Cer 16:1;O2/24:1

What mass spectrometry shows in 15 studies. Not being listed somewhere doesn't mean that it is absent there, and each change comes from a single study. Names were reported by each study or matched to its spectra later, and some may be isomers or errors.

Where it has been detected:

• MIA PaCa-2 cells (Homo sapiens) — 2 studies
• blood plasma (Mus musculus) — 2 studies
• skeletal muscle (Danio rerio) — 1 study
• subcutaneous adipose tissue (Homo sapiens) — 1 study
• visceral adipose tissue (Homo sapiens) — 1 study
• stool (Homo sapiens) — 1 study
• A375 cells (Homo sapiens) — 1 study
• blood plasma (Homo sapiens) — 1 study
• aortic valve (Homo sapiens) — 1 study
• PANC-1 cells (Homo sapiens) — 1 study
• blood (Homo sapiens) — 1 study
• HT-1080 cells (Homo sapiens) — 1 study
• heart (Mus musculus) — 1 study
• mPDAC1 cells (Mus musculus) — 1 study
• pancreatic cancer cells (Mus musculus) — 1 study
• optic tectum (Xenopus laevis) — 1 study

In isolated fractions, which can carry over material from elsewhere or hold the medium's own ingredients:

• skeletal muscle, mitochondria (Homo sapiens) — 1 study

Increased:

• fibrotic vs mildly diseased section, in tricuspid aortic valve tissue from female patients with fibro-calcific aortic valve disease: 3.3-fold (n=6)
• calcific vs mildly diseased section, in tricuspid aortic valve tissue from female patients with fibro-calcific aortic valve disease: 4.6-fold (n=6)
• calcific vs mildly diseased section, in tricuspid aortic valve tissue from male patients with fibro-calcific aortic valve disease: 2.4-fold (n=8)
• calcific vs mildly diseased section, in bicuspid aortic valve tissue from female patients with fibro-calcific aortic valve disease: 5.9-fold (n=4)
• calcific vs mildly diseased section, in bicuspid aortic valve tissue from male patients with fibro-calcific aortic valve disease: 2.2-fold (n=4)
• obese vs lean, visceral depot, in visceral white adipose tissue pools from humans: 2.6-fold (n=3)

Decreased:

• vemurafenib-resistant vs parental, in human A375 melanoma cells: 2.2-fold (n=4)